== Sus scrofa MRPS2 (mitochondrial ribosomal protein S2) [ENSSSCP00000006173] ==

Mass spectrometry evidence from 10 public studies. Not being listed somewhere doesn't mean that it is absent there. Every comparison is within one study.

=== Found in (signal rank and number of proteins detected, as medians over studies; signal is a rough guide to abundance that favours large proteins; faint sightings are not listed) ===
• anterior pituitary cells — rank 2100 of 6400 (1 study)
• left ventricle — rank 2100 of 5000 (1 study)
• pancreatic ductal organoids — rank 2800 of 8300 (1 study)
• left atrium — rank 2300 of 5200 (1 study)
• right ventricle — rank 2300 of 5000 (1 study)
• liver — rank 2900 of 5600 (1 study)
• heart left ventricle — rank 2400 of 3500 (1 study)
• right atrium — rank 3000 of 5200 (1 study)
• lung — rank 3700 of 6100 (1 study)
• pancreas — rank 3800 of 6500 (2 studies)
• longissimus dorsi muscle — rank 3500 of 5100 (1 study)
• pituitary gland — rank 4000 of 6400 (1 study)

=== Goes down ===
• 6 months vs 0 months old, small-body Lijiang pigs, in longissimus dorsi muscle of small-body Lijiang pigs: 3.7× (n=3)